Cox7a2l Cytochrome c oxidase subunit 7A2-like, mitochondrial in Rattus norvegicus [D3ZYX8]

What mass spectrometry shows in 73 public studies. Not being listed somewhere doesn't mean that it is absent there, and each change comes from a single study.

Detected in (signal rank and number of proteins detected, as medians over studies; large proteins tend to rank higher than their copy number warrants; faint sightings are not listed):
• cerebellar white matter  #200 of 4900 (1 study)
• kidney tubules  #230 of 5900 (1 study)
• cerebellum molecular layer  #240 of 5100 (1 study)
• glomerulus  #300 of 6200 (1 study)
• cerebral cortex  #430 of 3900 (1 study)
• trigeminal ganglion  #500 of 4800 (1 study)
• heart  #520 of 4200 (9 studies, middle half 340 to 780)
• frontal cortex  #660 of 5800 (2 studies, 320 to 1000)
• spinal cord  #740 of 6700 (2 studies, 580 to 900)
• left ventricle  #670 of 5400 (1 study)
• heart left ventricle  #560 of 3300 (4 studies, 240 to 900)
• nucleus accumbens  #750 of 5900 (2 studies, 410 to 1100)
• kidney  #780 of 6200 (4 studies, 660 to 1400)
• spinal dorsal horn  #500 of 1700 (1 study)
• hippocampus  #830 of 4400 (9 studies, middle half 520 to 1100)
• submandibular gland  #910 of 4700 (1 study)
• brain  #770 of 3300 (5 studies, 430 to 1200)
• prostate  #950 of 3900 (1 study)
• atrial cardiomyocytes  #1100 of 4400 (1 study)
• medial amygdala  #1100 of 4500 (1 study)
• right ventricle  #1200 of 5300 (1 study)
• cultured neuronal cells  #1400 of 6300 (1 study)
• right atrium  #1300 of 5700 (1 study)
• primitive heart tube  #1500 of 7100 (1 study)
• medial prefrontal cortex  #1200 of 4500 (1 study)
• neocortex  #1100 of 3300 (1 study)
• Sertoli cells  #1300 of 4400 (1 study)
• liver  #1200 of 3700 (7 studies, 580 to 1800)
• heart primordium  #1900 of 7200 (1 study)
• ependymal cells  #770 of 1100 (1 study)
• left atrium  #1800 of 5600 (1 study)
• bone marrow mesenchymal stromal cells  #2100 of 7300 (1 study)
• primary hepatocytes  #1200 of 2200 (1 study)
• R28 cells  #1800 of 4200 (1 study)
• neurointermediate lobe of pituitary  #2600 of 7400 (2 studies, 2400 to 2800)
• cardiomyocytes  #2000 of 4000 (3 studies, 520 to 2100)
• lung  #2800 of 7600 (2 studies, 2400 to 3300)
• INS-1E cells  #3400 of 10000 (1 study)
• skeletal muscle  #2100 of 3400 (1 study)
• cortical neurons  #2500 of 4700 (1 study)
• spermatocytes  #2500 of 4300 (1 study)
• NR8383 cells  #3100 of 6000 (1 study)

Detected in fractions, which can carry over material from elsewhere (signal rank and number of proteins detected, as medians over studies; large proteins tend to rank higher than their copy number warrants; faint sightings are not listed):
• frontal cortex, synaptosomes  #600 of 6700 (1 study)
• right ventricle, mitochondria  #440 of 2500 (1 study)
• hippocampus, synaptosomes  #430 of 2100 (1 study)
• striatum, membranes  #510 of 2400 (1 study)
• L6 myoblasts, membranes  #1100 of 6200 (1 study)
• INS-1E cells, nucleus  #1500 of 9300 (1 study)
• hippocampus, synaptoneurosomes  #1000 of 3800 (1 study)
• liver, microsomes  #1400 of 5400 (1 study)

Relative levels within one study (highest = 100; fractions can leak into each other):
• kidney 100, skeletal muscle 43, lung 25, testis 15
• microvascular fragment spheroids 100, tumor cell spheroids 71, angiotumoroids 42
• fractions of INS-1E cells: nucleus 100, whole 25, membranes 22

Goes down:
• angiotumoroids of primary rat breast tumor cells co-cultured with adipose-derived microvascular fragments in low-attachment culture vs spheroids of primary rat breast tumor cells grown in low-attachment culture | angiotumoroid (tumor cells plus microvascular fragments) vs tumor cell spheroid | 1.7x (n=4)
• angiotumoroids of primary rat breast tumor cells co-cultured with adipose-derived microvascular fragments in low-attachment culture vs spheroids of rat adipose-derived microvascular fragments grown in low-attachment culture | angiotumoroid (tumor cells plus microvascular fragments) vs microvascular fragment spheroid | 2.4x (n=4)
• membrane-enriched fraction of rat L6 myoblast cell line differentiated into myotubes | 7-day myotubes vs undifferentiated myoblasts | 1.4x (n=3)
• neonatal rat ventricular myocytes in culture | Tbx18 transduction vs GFP transduction | 1.3x (n=5)

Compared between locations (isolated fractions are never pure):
• Rattus norvegicus | brain vs liver | 2.3x higher (n=3)
• femoral bone tissue of rats | defect callus with scaffold vs contralateral bone, diabetic rats, 21 days | 1.5x higher (n=4)
• Rattus norvegicus INS-1E cells | nucleus vs total lysate | 3.8x higher (n=3)
• heart tissue of rats | left atrium vs left ventricle | 4.9x lower (n=3)
• Rattus norvegicus | lung vs kidney | 4.2x lower (n=4)
• Rattus norvegicus | leg muscle vs kidney | 1.8x lower (n=4)
• Rattus norvegicus | testis vs kidney | 6.3x lower (n=4)
• Rattus norvegicus | testis vs liver | 2.2x lower (n=3)